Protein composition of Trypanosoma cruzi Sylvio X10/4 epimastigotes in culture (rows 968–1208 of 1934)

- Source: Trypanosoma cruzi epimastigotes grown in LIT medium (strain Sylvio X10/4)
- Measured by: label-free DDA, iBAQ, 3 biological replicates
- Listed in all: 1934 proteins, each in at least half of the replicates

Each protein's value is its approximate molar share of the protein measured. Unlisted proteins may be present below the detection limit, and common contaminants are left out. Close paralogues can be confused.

{"gene": "TCDM_01051", "protein name": "Transmembrane protein", "share (ppm)": 73, "detected in": "3/3"}
{"gene": "Tc00.1047053508461.280", "protein name": "Protein kinase A catalytic subunit isoform 2, putative", "share (ppm)": 73, "detected in": "3/3"}
{"gene": "Tc00.1047053510861.30", "protein name": "Radial spoke protein RSP9", "share (ppm)": 73, "detected in": "3/3"}
{"gene": "TCDM_09601", "protein name": "Radial spoke protein 3", "share (ppm)": 73, "detected in": "3/3"}
{"gene": "Tc00.1047053506629.130", "protein name": "Uncharacterized protein", "share (ppm)": 73, "detected in": "3/3"}
{"gene": "TCDM_06378", "protein name": "Leucine-rich repeat protein", "share (ppm)": 73, "detected in": "3/3"}
{"gene": "trx", "protein name": "Thioredoxin", "share (ppm)": 73, "detected in": "3/3"}
{"gene": "TCDM_14105", "protein name": "Translocon-associated protein subunit beta", "share (ppm)": 73, "detected in": "3/3"}
{"gene": "Tc00.1047053511381.60", "protein name": "LSM domain-containing protein", "share (ppm)": 73, "detected in": "3/3"}
{"gene": "Tc00.1047053511807.250", "protein name": "Uncharacterized protein", "share (ppm)": 72, "detected in": "2/3"}
{"gene": "TCDM_13764", "protein name": "Uncharacterized protein", "share (ppm)": 72, "detected in": "3/3"}
{"gene": "Tc00.1047053506739.200", "protein name": "Protein phosphatase 2C, putative", "share (ppm)": 72, "detected in": "3/3"}
{"gene": "TCDM_01515", "protein name": "dTDP-glucose 4,6-dehydratase", "share (ppm)": 72, "detected in": "3/3"}
{"gene": "Tc00.1047053509247.30", "protein name": "CCR4-NOT transcription complex subunit 1", "share (ppm)": 72, "detected in": "3/3"}
{"gene": "Tc00.1047053507017.40", "protein name": "2-hydroxy-3-oxopropionate reductase, putative", "share (ppm)": 72, "detected in": "3/3"}
{"gene": "Tc00.1047053509219.20", "protein name": "Retrotransposon hot spot (RHS) protein, putative", "share (ppm)": 72, "detected in": "3/3"}
{"gene": "Tc00.1047053510155.80", "protein name": "Mitochondrial processing peptide beta subunit, putative", "share (ppm)": 72, "detected in": "3/3"}
{"gene": "TCDM_08914", "protein name": "Alanine racemase", "share (ppm)": 71, "detected in": "3/3"}
{"gene": "TCDM_05987", "protein name": "Chaperonin", "share (ppm)": 71, "detected in": "3/3"}
{"gene": "Tc00.1047053510817.60", "protein name": "Lysine decarboxylase-like protein", "share (ppm)": 71, "detected in": "3/3"}
{"gene": "TCDM_05654", "protein name": "Plasma membrane ATPase", "share (ppm)": 71, "detected in": "3/3"}
{"gene": "Tc00.1047053509105.130", "protein name": "ATP-binding cassette protein, putative", "share (ppm)": 71, "detected in": "3/3"}
{"gene": "TCDM_02643", "protein name": "Uncharacterized protein", "share (ppm)": 71, "detected in": "3/3"}
{"gene": "Tc00.1047053511245.140", "protein name": "Elongation of fatty acids protein", "share (ppm)": 70, "detected in": "2/3"}
{"gene": "Tc00.1047053511277.170", "protein name": "ATP-dependent zinc metallopeptidase, putative", "share (ppm)": 70, "detected in": "3/3"}
{"gene": "TCDM_00585", "protein name": "Seryl-tRNA synthetase", "share (ppm)": 70, "detected in": "3/3"}
{"gene": "TCDM_01016", "protein name": "CTP synthase", "share (ppm)": 69, "detected in": "3/3"}
{"gene": "Tc00.1047053507001.110", "protein name": "Galactokinase-like protein, putative", "share (ppm)": 69, "detected in": "3/3"}
{"gene": "Tc00.1047053508879.120", "protein name": "Uncharacterized protein", "share (ppm)": 69, "detected in": "2/3"}
{"gene": "TCDM_05651", "protein name": "Cytochrome c oxidase assembly factor", "share (ppm)": 69, "detected in": "3/3"}
{"gene": "TCDM_05671", "protein name": "Chaperone DNAJ protein", "share (ppm)": 69, "detected in": "3/3"}
{"gene": "MOQ_010339", "protein name": "Uncharacterized protein", "share (ppm)": 69, "detected in": "3/3"}
{"gene": "TCDM_05566", "protein name": "Nucleolar protein", "share (ppm)": 68, "detected in": "3/3"}
{"gene": "TCDM_14357", "protein name": "Coatomer zeta subunit", "share (ppm)": 68, "detected in": "3/3"}
{"gene": "Tc00.1047053508777.100", "protein name": "Cyclin 1, putative", "share (ppm)": 68, "detected in": "3/3"}
{"gene": "TCDM_14122", "protein name": "Glutathione peroxidase", "share (ppm)": 68, "detected in": "3/3"}
{"gene": "TCDM_04420", "protein name": "Chaperonin containing t-complex protein", "share (ppm)": 68, "detected in": "3/3"}
{"gene": "TCDM_09229", "protein name": "NAA35-like TPR repeats domain-containing protein", "share (ppm)": 68, "detected in": "3/3"}
{"gene": "TCDM_02309", "protein name": "Activator of Hsp90 ATPase AHSA1-like N-terminal domain-containing protein", "share (ppm)": 67, "detected in": "3/3"}
{"gene": "TCDM_06643", "protein name": "Flagellar attachment zone protein 1 conserved domain-containing protein", "share (ppm)": 67, "detected in": "3/3"}
{"gene": "Tc00.1047053506625.210", "protein name": "Uncharacterized protein", "share (ppm)": 67, "detected in": "3/3"}
{"gene": "Tc00.1047053506123.70", "protein name": "Uncharacterized protein", "share (ppm)": 67, "detected in": "3/3"}
{"gene": "Tc00.1047053508153.1050", "protein name": "ATP-dependent DEAD/H RNA helicase", "share (ppm)": 67, "detected in": "3/3"}
{"gene": "TCDM_02310", "protein name": "RNA-binding protein", "share (ppm)": 67, "detected in": "3/3"}
{"gene": "TCDM_07419", "protein name": "Methyltransferase type 11 domain-containing protein", "share (ppm)": 67, "detected in": "3/3"}
{"gene": "TCDM_11662", "protein name": "Retrotransposon hot spot (RHS) protein", "share (ppm)": 67, "detected in": "3/3"}
{"gene": "Tc00.1047053509561.130", "protein name": "Uncharacterized protein", "share (ppm)": 66, "detected in": "3/3"}
{"gene": "Tc00.1047053506989.220", "protein name": "Band 7 domain-containing protein", "share (ppm)": 66, "detected in": "3/3"}
{"gene": "Tc00.1047053510947.40", "protein name": "Arginase, putative", "share (ppm)": 66, "detected in": "3/3"}
{"gene": "Tc00.1047053506789.120", "protein name": "Methyltransferase domain-containing protein", "share (ppm)": 66, "detected in": "3/3"}
{"gene": "Tc00.1047053510165.10", "protein name": "Heat shock protein DnaJ, putative", "share (ppm)": 66, "detected in": "3/3"}
{"gene": "TCDM_05925", "protein name": "Threonine synthase", "share (ppm)": 66, "detected in": "3/3"}
{"gene": "TCDM_06126", "protein name": "Calcium-transporting ATPase", "share (ppm)": 66, "detected in": "3/3"}
{"gene": "TCDM_04595", "protein name": "Carbonic anhydrase-like protein", "share (ppm)": 65, "detected in": "3/3"}
{"gene": "Tc00.1047053506591.20", "protein name": "U-box domain protein, putative", "share (ppm)": 65, "detected in": "3/3"}
{"gene": "TCDM_04626", "protein name": "DNA topoisomerase IA", "share (ppm)": 65, "detected in": "3/3"}
{"gene": "Tc00.1047053508647.110", "protein name": "Archaic Translocase of outer membrane 14 kDa subunit", "share (ppm)": 65, "detected in": "3/3"}
{"gene": "MOQ_007971", "protein name": "60S ribosomal protein L2, putative", "share (ppm)": 64, "detected in": "3/3"}
{"gene": "TCDM_06372", "protein name": "Threonylcarbamoyl-AMP synthase", "share (ppm)": 64, "detected in": "3/3"}
{"gene": "TCDM_02157", "protein name": "Small glutamine-rich tetratricopeptide repeat protein", "share (ppm)": 64, "detected in": "3/3"}
{"gene": "Tc00.1047053503613.40", "protein name": "Pterin-4-alpha-carbinolamine dehydratase, putative", "share (ppm)": 63, "detected in": "3/3"}
{"gene": "Tc00.1047053508373.10", "protein name": "Glutamine dependent carbamoyl-phosphate synthase, putative", "share (ppm)": 63, "detected in": "3/3"}
{"gene": "TCDM_05370", "protein name": "ABC transporter", "share (ppm)": 63, "detected in": "3/3"}
{"gene": "TCDM_01840", "protein name": "Transmembrane protein", "share (ppm)": 63, "detected in": "3/3"}
{"gene": "Tc00.1047053509917.19", "protein name": "Retrotransposon hot spot (RHS) protein, putative", "share (ppm)": 63, "detected in": "3/3"}
{"gene": "Tc00.1047053507053.180", "protein name": "ER membrane protein complex subunit 1", "share (ppm)": 63, "detected in": "3/3"}
{"gene": "Tc00.1047053503909.110", "protein name": "Intraflagellar transport (IFT) protein, putative", "share (ppm)": 62, "detected in": "3/3"}
{"gene": "Tc00.1047053511037.20", "protein name": "L-2-hydroxyglutarate dehydrogenase, mitochondrial", "share (ppm)": 62, "detected in": "2/3"}
{"gene": "Tc00.1047053506985.30", "protein name": "Proteasome subunit alpha type", "share (ppm)": 62, "detected in": "3/3"}
{"gene": "MOQ_006575", "protein name": "Tyrosine aminotransferase, putative", "share (ppm)": 62, "detected in": "3/3"}
{"gene": "Tc00.1047053508175.370", "protein name": "Glutamine synthetase, putative", "share (ppm)": 62, "detected in": "3/3"}
{"gene": "TCDM_07749", "protein name": "Ras-related protein rab-5", "share (ppm)": 62, "detected in": "2/3"}
{"gene": "Tc00.1047053507763.30", "protein name": "ATPase ASNA1 homolog", "share (ppm)": 62, "detected in": "3/3"}
{"gene": "TCDM_04101", "protein name": "Chaperonin alpha subunit", "share (ppm)": 62, "detected in": "3/3"}
{"gene": "Tc00.1047053506977.90", "protein name": "Proteasome regulatory non-ATPase subunit 5, putative", "share (ppm)": 61, "detected in": "3/3"}
{"gene": "TCDM_02085", "protein name": "Phosphoglycerate kinase", "share (ppm)": 61, "detected in": "3/3"}
{"gene": "MOQ_000623", "protein name": "Glutamine synthetase, putative", "share (ppm)": 61, "detected in": "3/3"}
{"gene": "Tc00.1047053510243.50", "protein name": "Adenylate kinase, putative", "share (ppm)": 61, "detected in": "3/3"}
{"gene": "Tc00.1047053510687.120", "protein name": "H/ACA ribonucleoprotein complex subunit", "share (ppm)": 61, "detected in": "3/3"}
{"gene": "Tc00.1047053510359.330", "protein name": "MSP domain-containing protein", "share (ppm)": 61, "detected in": "3/3"}
{"gene": "TCDM_08842", "protein name": "DUF7623 domain-containing protein", "share (ppm)": 61, "detected in": "3/3"}
{"gene": "TCDM_00202", "protein name": "Chaperone DNAJ protein", "share (ppm)": 61, "detected in": "3/3"}
{"gene": "TCDM_03754", "protein name": "Heat shock protein", "share (ppm)": 61, "detected in": "3/3"}
{"gene": "Tc00.1047053507795.30", "protein name": "Putative GTP-binding protein", "share (ppm)": 61, "detected in": "3/3"}
{"gene": "TCDM_03233", "protein name": "Cell division cycle protein", "share (ppm)": 60, "detected in": "3/3"}
{"gene": "MOQ_001224", "protein name": "U-box domain-containing protein", "share (ppm)": 60, "detected in": "3/3"}
{"gene": "Tc00.1047053510351.90", "protein name": "Dihydrolipoamide acetyltransferase component of pyruvate dehydrogenase complex", "share (ppm)": 60, "detected in": "3/3"}
{"gene": "TCDM_08335", "protein name": "Aldose 1-epimerase", "share (ppm)": 60, "detected in": "3/3"}
{"gene": "Tc00.1047053507031.90", "protein name": "Arginase, putative", "share (ppm)": 60, "detected in": "3/3"}
{"gene": "MOQ_008431", "protein name": "Paraflagellar rod component par4, putative", "share (ppm)": 60, "detected in": "3/3"}
{"gene": "TCDM_10920", "protein name": "1-acyl-sn-glycerol-3-phosphate acyltransferase", "share (ppm)": 59, "detected in": "3/3"}
{"gene": "TCDM_09417", "protein name": "Calpain-like cysteine peptidase", "share (ppm)": 59, "detected in": "2/3"}
{"gene": "TCDM_07381", "protein name": "Coatomer subunit beta", "share (ppm)": 59, "detected in": "3/3"}
{"gene": "TCDM_06757", "protein name": "CSD domain-containing protein", "share (ppm)": 59, "detected in": "3/3"}
{"gene": "TCDM_08459", "protein name": "4-oxalocrotonate decarboxylase", "share (ppm)": 59, "detected in": "3/3"}
{"gene": "Tc00.1047053506123.40", "protein name": "Nucleolar RNA helicase II, putative", "share (ppm)": 59, "detected in": "3/3"}
{"gene": "Tc00.1047053507093.320", "protein name": "J domain-containing protein", "share (ppm)": 59, "detected in": "3/3"}
{"gene": "TCDM_04715", "protein name": "G-actin binding protein", "share (ppm)": 59, "detected in": "3/3"}
{"gene": "Tc00.1047053509777.64", "protein name": "ADG1-like protein, putative", "share (ppm)": 59, "detected in": "3/3"}
{"gene": "TCDM_02859", "protein name": "Uncharacterized protein", "share (ppm)": 59, "detected in": "3/3"}
{"gene": "Tc00.1047053509859.10", "protein name": "BAR domain-containing protein", "share (ppm)": 58, "detected in": "3/3"}
{"gene": "Tc00.1047053511901.30", "protein name": "GP-PDE domain-containing protein", "share (ppm)": 58, "detected in": "3/3"}
{"gene": "Tc00.1047053506829.110", "protein name": "Fatty acyl CoA synthetase 2, putative", "share (ppm)": 58, "detected in": "3/3"}
{"gene": "Tc00.1047053507825.40", "protein name": "Saposin B-type domain-containing protein", "share (ppm)": 58, "detected in": "2/3"}
{"gene": "Tc00.1047053511367.138", "protein name": "Chaperone DnaJ protein, putative", "share (ppm)": 58, "detected in": "3/3"}
{"gene": "Tc00.1047053506127.50", "protein name": "MEX67-like NTF2-like domain-containing protein", "share (ppm)": 58, "detected in": "3/3"}
{"gene": "TCDM_07671", "protein name": "Leucine-rich repeat protein", "share (ppm)": 58, "detected in": "3/3"}
{"gene": "TCDM_14166", "protein name": "Clathrin heavy chain", "share (ppm)": 58, "detected in": "3/3"}
{"gene": "TCDM_02453", "protein name": "AB hydrolase-1 domain-containing protein", "share (ppm)": 58, "detected in": "3/3"}
{"gene": "Tc00.1047053511807.280", "protein name": "Uncharacterized protein", "share (ppm)": 57, "detected in": "3/3"}
{"gene": "MOQ_008195", "protein name": "NAD(P)-binding domain-containing protein", "share (ppm)": 57, "detected in": "3/3"}
{"gene": "TCDM_06519", "protein name": "UDP-glucose:glycoprotein glucosyltransferase", "share (ppm)": 57, "detected in": "3/3"}
{"gene": "Tc00.1047053509799.140", "protein name": "L-2-hydroxyglutarate dehydrogenase, mitochondrial", "share (ppm)": 57, "detected in": "3/3"}
{"gene": "TCDM_03263", "protein name": "Dynein assembly factor with WD repeat domains 1", "share (ppm)": 57, "detected in": "3/3"}
{"gene": "Tc00.1047053506789.240", "protein name": "Uncharacterized protein", "share (ppm)": 56, "detected in": "3/3"}
{"gene": "TCDM_08441", "protein name": "Mitochondrial processing peptidase", "share (ppm)": 56, "detected in": "3/3"}
{"gene": "Tc00.1047053506297.290", "protein name": "Protein transport protein sec31, putative", "share (ppm)": 56, "detected in": "3/3"}
{"gene": "Tc00.1047053511277.350", "protein name": "Tubulin-specific chaperone, putative", "share (ppm)": 56, "detected in": "3/3"}
{"gene": "Tc00.1047053511807.253", "protein name": "Mitochondrial import inner membrane translocase subunit", "share (ppm)": 55, "detected in": "2/3"}
{"gene": "Tc00.1047053511491.100", "protein name": "Phosphatase 2C, putative", "share (ppm)": 55, "detected in": "3/3"}
{"gene": "MOQ_009629", "protein name": "Translation initiation factor IF-2, putative", "share (ppm)": 55, "detected in": "3/3"}
{"gene": "Tc00.1047053509179.20", "protein name": "Macro domain-containing protein", "share (ppm)": 55, "detected in": "3/3"}
{"gene": "TCDM_14025", "protein name": "Phosphoglucomutase", "share (ppm)": 55, "detected in": "3/3"}
{"gene": "TCDM_06028", "protein name": "Uncharacterized protein", "share (ppm)": 55, "detected in": "3/3"}
{"gene": "TCDM_08320", "protein name": "ParcG domain containing protein", "share (ppm)": 55, "detected in": "3/3"}
{"gene": "Tc00.1047053504427.110", "protein name": "Acetyl-coenzyme A synthetase", "share (ppm)": 54, "detected in": "3/3"}
{"gene": "TCDM_05286", "protein name": "Mitochondrial carrier protein", "share (ppm)": 54, "detected in": "3/3"}
{"gene": "Tc00.1047053509005.60", "protein name": "Uncharacterized protein", "share (ppm)": 54, "detected in": "2/3"}
{"gene": "Tc00.1047053508175.100", "protein name": "Uncharacterized protein", "share (ppm)": 54, "detected in": "3/3"}
{"gene": "Tc00.1047053511301.70", "protein name": "Peptidylprolyl isomerase", "share (ppm)": 54, "detected in": "3/3"}
{"gene": "Tc00.1047053511907.50", "protein name": "Lysophospholipase, putative", "share (ppm)": 54, "detected in": "3/3"}
{"gene": "TCDM_14470", "protein name": "Archaic translocase of outer membrane 11 kDa subunit", "share (ppm)": 54, "detected in": "2/3"}
{"gene": "Tc00.1047053506155.60", "protein name": "Aldehyde dehydrogenase", "share (ppm)": 54, "detected in": "3/3"}
{"gene": "Tc00.1047053510667.120", "protein name": "Galactokinase, putative", "share (ppm)": 54, "detected in": "3/3"}
{"gene": "Tc00.1047053508839.80", "protein name": "Amidase domain-containing protein", "share (ppm)": 54, "detected in": "3/3"}
{"gene": "TCDM_13857", "protein name": "Uncharacterized protein", "share (ppm)": 54, "detected in": "2/3"}
{"gene": "Tc00.1047053508303.65", "protein name": "Thioredoxin-like protein, putative", "share (ppm)": 53, "detected in": "3/3"}
{"gene": "TCDM_04405", "protein name": "TNase-like domain-containing protein", "share (ppm)": 53, "detected in": "3/3"}
{"gene": "TCDM_00356", "protein name": "Uncharacterized protein", "share (ppm)": 53, "detected in": "3/3"}
{"gene": "MOQ_006039", "protein name": "Uncharacterized protein", "share (ppm)": 53, "detected in": "3/3"}
{"gene": "Tc00.1047053509777.130", "protein name": "Endonuclease/exonuclease/phosphatase domain-containing protein", "share (ppm)": 53, "detected in": "3/3"}
{"gene": "Tc00.1047053511367.129", "protein name": "Thioesterase domain-containing protein", "share (ppm)": 53, "detected in": "3/3"}
{"gene": "Tc00.1047053509023.10", "protein name": "EF-hand domain-containing protein", "share (ppm)": 53, "detected in": "3/3"}
{"gene": "Tc00.1047053509721.60", "protein name": "NAD(+) ADP-ribosyltransferase", "share (ppm)": 53, "detected in": "3/3"}
{"gene": "Tc00.1047053508397.30", "protein name": "SPFH domain / Band 7 family protein, putative", "share (ppm)": 52, "detected in": "3/3"}
{"gene": "Tc00.1047053509943.20", "protein name": "Phosphodiesterase", "share (ppm)": 52, "detected in": "3/3"}
{"gene": "TCDM_05235", "protein name": "RNA helicase", "share (ppm)": 52, "detected in": "3/3"}
{"gene": "TCDM_03841", "protein name": "Coatomer subunit delta", "share (ppm)": 52, "detected in": "3/3"}
{"gene": "Tc00.1047053503395.30", "protein name": "Uncharacterized protein", "share (ppm)": 52, "detected in": "3/3"}
{"gene": "Tc00.1047053511151.90", "protein name": "Glycerol-3-phosphate dehydrogenase", "share (ppm)": 52, "detected in": "3/3"}
{"gene": "TCDM_06646", "protein name": "RRM domain-containing protein", "share (ppm)": 52, "detected in": "3/3"}
{"gene": "Tc00.1047053511285.30", "protein name": "Uncharacterized protein", "share (ppm)": 52, "detected in": "3/3"}
{"gene": "TCDM_13977", "protein name": "Inorganic pyrophosphatase", "share (ppm)": 51, "detected in": "3/3"}
{"gene": "Tc00.1047053508045.70", "protein name": "Uncharacterized protein", "share (ppm)": 51, "detected in": "3/3"}
{"gene": "pgk-A", "protein name": "Phosphoglycerate kinase", "share (ppm)": 51, "detected in": "3/3"}
{"gene": "TCDM_06949", "protein name": "Calpain-like cysteine peptidase", "share (ppm)": 51, "detected in": "3/3"}
{"gene": "Tc00.1047053504043.10", "protein name": "CCR4-NOT transcription complex subunit 3", "share (ppm)": 51, "detected in": "3/3"}
{"gene": "TCDM_09424", "protein name": "Calpain-like cysteine peptidase", "share (ppm)": 51, "detected in": "3/3"}
{"gene": "Tc00.1047053511821.179", "protein name": "Flagellar attachment zone protein 1 conserved domain-containing protein", "share (ppm)": 51, "detected in": "3/3"}
{"gene": "Tc00.1047053506401.380", "protein name": "Surface protease GP63, putative", "share (ppm)": 51, "detected in": "3/3"}
{"gene": "TCDM_01366", "protein name": "C-1-tetrahydrofolate synthase", "share (ppm)": 50, "detected in": "3/3"}
{"gene": "Tc00.1047053508647.210", "protein name": "Dynein arm light chain, putative", "share (ppm)": 50, "detected in": "3/3"}
{"gene": "TCDM_02348", "protein name": "V-type proton ATPase subunit C", "share (ppm)": 50, "detected in": "3/3"}
{"gene": "TCDM_02494", "protein name": "Serine-palmitoyl-CoA transferase", "share (ppm)": 50, "detected in": "3/3"}
{"gene": "Tc00.1047053506503.160", "protein name": "CYTH domain-containing protein", "share (ppm)": 49, "detected in": "3/3"}
{"gene": "Tc00.1047053508569.90", "protein name": "RRM domain-containing protein", "share (ppm)": 49, "detected in": "3/3"}
{"gene": "Tc00.1047053511907.89", "protein name": "Uncharacterized protein", "share (ppm)": 49, "detected in": "3/3"}
{"gene": "TCDM_02804", "protein name": "Uncharacterized protein", "share (ppm)": 49, "detected in": "3/3"}
{"gene": "Tc00.1047053503689.4", "protein name": "Rab1 small GTP-binding protein, putative", "share (ppm)": 49, "detected in": "3/3"}
{"gene": "TCDM_12000", "protein name": "Glutaredoxin domain-containing protein", "share (ppm)": 49, "detected in": "3/3"}
{"gene": "Tc00.1047053508479.274", "protein name": "DNL-type domain-containing protein", "share (ppm)": 49, "detected in": "3/3"}
{"gene": "TCDM_08138", "protein name": "Soluble N-ethylmaleimide sensitive factor (NSF) attachment protein", "share (ppm)": 49, "detected in": "3/3"}
{"gene": "Tc00.1047053507709.90", "protein name": "Sterol C-24 reductase, putative", "share (ppm)": 49, "detected in": "3/3"}
{"gene": "Tc00.1047053510901.70", "protein name": "RNA-editing substrate-binding complex 7 protein domain-containing protein", "share (ppm)": 49, "detected in": "3/3"}
{"gene": "TCDM_02700", "protein name": "AB hydrolase-1 domain-containing protein", "share (ppm)": 48, "detected in": "3/3"}
{"gene": "Tc00.1047053509207.50", "protein name": "tRNA-binding domain-containing protein", "share (ppm)": 48, "detected in": "3/3"}
{"gene": "Tc00.1047053509761.10", "protein name": "FACT complex subunit", "share (ppm)": 48, "detected in": "3/3"}
{"gene": "TCDM_14430", "protein name": "Thymidylate kinase-like domain-containing protein", "share (ppm)": 48, "detected in": "3/3"}
{"gene": "Tc00.1047053509995.20", "protein name": "Uncharacterized protein", "share (ppm)": 48, "detected in": "3/3"}
{"gene": "TCDM_04302", "protein name": "Carnitine/choline acetyltransferase", "share (ppm)": 48, "detected in": "3/3"}
{"gene": "MOQ_008468", "protein name": "Dolicholphosphate-mannose synthase", "share (ppm)": 47, "detected in": "3/3"}
{"gene": "TCDM_05404", "protein name": "Uncharacterized protein", "share (ppm)": 47, "detected in": "3/3"}
{"gene": "Q7M3W1", "protein name": "Repetitive protein antigen 69/70", "share (ppm)": 47, "detected in": "3/3"}
{"gene": "TCDM_04424", "protein name": "Dynein", "share (ppm)": 47, "detected in": "3/3"}
{"gene": "Tc00.1047053510519.80", "protein name": "UBL3-like ubiquitin domain-containing protein", "share (ppm)": 47, "detected in": "3/3"}
{"gene": "Tc00.1047053508865.10", "protein name": "Glutathione synthetase", "share (ppm)": 47, "detected in": "3/3"}
{"gene": "KYNU", "protein name": "Kynureninase", "share (ppm)": 47, "detected in": "3/3"}
{"gene": "TCDM_14387", "protein name": "Uncharacterized protein", "share (ppm)": 47, "detected in": "3/3"}
{"gene": "Tc00.1047053511827.100", "protein name": "Cysteine peptidase C (CPC), putative", "share (ppm)": 46, "detected in": "3/3"}
{"gene": "Tc00.1047053507011.150", "protein name": "Replication factor A protein 3", "share (ppm)": 46, "detected in": "3/3"}
{"gene": "TCDM_02535", "protein name": "Proteasome regulatory ATPase subunit 1", "share (ppm)": 46, "detected in": "3/3"}
{"gene": "TCDM_04319", "protein name": "Uncharacterized protein", "share (ppm)": 46, "detected in": "3/3"}
{"gene": "Tc00.1047053410923.20", "protein name": "Retrotransposon hot spot (RHS) protein, putative", "share (ppm)": 46, "detected in": "3/3"}
{"gene": "Tc00.1047053504839.50", "protein name": "Nucleosome assembly protein-like protein, putative", "share (ppm)": 46, "detected in": "3/3"}
{"gene": "Tc00.1047053503733.70", "protein name": "Phosphoacetylglucosamine mutase", "share (ppm)": 46, "detected in": "3/3"}
{"gene": "Tc00.1047053508613.30", "protein name": "Peroxisomal membrane protein 4, putative", "share (ppm)": 45, "detected in": "3/3"}
{"gene": "TCDM_00192", "protein name": "Ubiquitin-activating enzyme e1", "share (ppm)": 45, "detected in": "3/3"}
{"gene": "Tc00.1047053511731.60", "protein name": "Glutamyl-tRNA synthetase, putative", "share (ppm)": 45, "detected in": "3/3"}
{"gene": "MOQ_003676", "protein name": "Serine/threonine protein kinase, putative", "share (ppm)": 45, "detected in": "3/3"}
{"gene": "Tc00.1047053506313.10", "protein name": "Retrotransposon hot spot (RHS) protein, putative", "share (ppm)": 45, "detected in": "3/3"}
{"gene": "Tc00.1047053504089.50", "protein name": "Flagellar radial spoke component, putative", "share (ppm)": 45, "detected in": "3/3"}
{"gene": "TCDM_08956", "protein name": "Uncharacterized protein", "share (ppm)": 45, "detected in": "3/3"}
{"gene": "TCDM_03631", "protein name": "NADH-dependent fumarate reductase", "share (ppm)": 45, "detected in": "3/3"}
{"gene": "TCDM_00417", "protein name": "Pyruvate kinase", "share (ppm)": 45, "detected in": "3/3"}
{"gene": "Tc00.1047053506619.10", "protein name": "Sedoheptulose-1,6-bisphosphatase, putative", "share (ppm)": 44, "detected in": "3/3"}
{"gene": "TCDM_12527", "protein name": "Proteasome regulatory ATPase subunit 2", "share (ppm)": 44, "detected in": "3/3"}
{"gene": "TCDM_14229", "protein name": "DNA-directed RNA polymerase II/III subunit", "share (ppm)": 44, "detected in": "3/3"}
{"gene": "Tc00.1047053510861.40", "protein name": "Vacuolar import/degradation Vid27 C-terminal domain-containing protein", "share (ppm)": 44, "detected in": "3/3"}
{"gene": "TCDM_04639", "protein name": "Major vault protein", "share (ppm)": 44, "detected in": "3/3"}
{"gene": "TCDM_06133", "protein name": "Eukaryotic translation initiation factor 3 subunit", "share (ppm)": 44, "detected in": "3/3"}
{"gene": "Tc00.1047053511589.10", "protein name": "ATP synthase, putative", "share (ppm)": 44, "detected in": "3/3"}
{"gene": "TCDM_06729", "protein name": "Serine hydroxymethyltransferase", "share (ppm)": 44, "detected in": "3/3"}
{"gene": "Tc00.1047053506175.40", "protein name": "UV excision repair protein RAD23", "share (ppm)": 44, "detected in": "2/3"}
{"gene": "TCDM_08391", "protein name": "ATP-dependent RNA helicase FAL1", "share (ppm)": 44, "detected in": "3/3"}
{"gene": "TCDM_06752", "protein name": "Multifunctional fusion protein", "share (ppm)": 44, "detected in": "3/3"}
{"gene": "MOQ_005506", "protein name": "COP-coated vesicle membrane protein gp25L", "share (ppm)": 44, "detected in": "3/3"}
{"gene": "TCDM_10766", "protein name": "Cysteine proteinase", "share (ppm)": 43, "detected in": "3/3"}
{"gene": "MOQ_002605", "protein name": "D-isomer specific 2-hydroxyacid dehydrogenase-protein, putative", "share (ppm)": 43, "detected in": "3/3"}
{"gene": "Tc00.1047053511807.190", "protein name": "Uncharacterized protein", "share (ppm)": 43, "detected in": "3/3"}
{"gene": "Tc00.1047053507657.20", "protein name": "Glutamamyl carboxypeptidase, putative", "share (ppm)": 43, "detected in": "3/3"}
{"gene": "Tc00.1047053504741.240", "protein name": "Ras-related protein Rab-14", "share (ppm)": 43, "detected in": "3/3"}
{"gene": "TCDM_10703", "protein name": "Peptidyl-prolyl cis-trans isomerase", "share (ppm)": 43, "detected in": "3/3"}
{"gene": "TCDM_03998", "protein name": "(d)CMP kinase", "share (ppm)": 43, "detected in": "3/3"}
{"gene": "Tc00.1047053504075.10", "protein name": "RNA uridylyltransferase", "share (ppm)": 42, "detected in": "3/3"}
{"gene": "MOQ_002588", "protein name": "Pyroglutamyl-peptidase I", "share (ppm)": 42, "detected in": "3/3"}
{"gene": "TCDM_02411", "protein name": "UTP-glucose-1-phosphate uridylyltransferase 2", "share (ppm)": 42, "detected in": "3/3"}
{"gene": "Tc00.1047053505985.9", "protein name": "Calpain cysteine peptidase, putative", "share (ppm)": 42, "detected in": "3/3"}
{"gene": "Tc00.1047053508589.30", "protein name": "Retrotransposon hot spot (RHS) protein, putative", "share (ppm)": 42, "detected in": "3/3"}
{"gene": "TCDM_08695", "protein name": "Thiamin pyrophosphokinase thiamin-binding domain-containing protein", "share (ppm)": 42, "detected in": "3/3"}
{"gene": "TCDM_02323", "protein name": "NTF2 domain-containing protein", "share (ppm)": 42, "detected in": "3/3"}
{"gene": "TCDM_01484", "protein name": "Importin subunit alpha", "share (ppm)": 42, "detected in": "3/3"}
{"gene": "Tc00.1047053507031.120", "protein name": "Methionine aminopeptidase", "share (ppm)": 41, "detected in": "3/3"}
{"gene": "Tc00.1047053506737.70", "protein name": "Ubiquitin-like protein, putative", "share (ppm)": 41, "detected in": "3/3"}
{"gene": "TCDM_02541", "protein name": "Proteasome regulatory ATPase subunit 2", "share (ppm)": 41, "detected in": "3/3"}
{"gene": "TCDM_08438", "protein name": "Threonyl-tRNA synthetase", "share (ppm)": 41, "detected in": "3/3"}
{"gene": "MOQ_003177", "protein name": "Dynamin, putative,vacuolar sortin protein 1, putative", "share (ppm)": 41, "detected in": "3/3"}
{"gene": "Tc00.1047053509563.50", "protein name": "Uncharacterized protein", "share (ppm)": 41, "detected in": "3/3"}
{"gene": "Tc00.1047053506175.20", "protein name": "Transmembrane 9 superfamily member", "share (ppm)": 41, "detected in": "3/3"}
{"gene": "TCDM_09656", "protein name": "Uncharacterized protein", "share (ppm)": 41, "detected in": "3/3"}
{"gene": "TCDM_07998", "protein name": "Uncharacterized protein", "share (ppm)": 41, "detected in": "3/3"}
{"gene": "TCDM_11672", "protein name": "Protein kinase", "share (ppm)": 41, "detected in": "3/3"}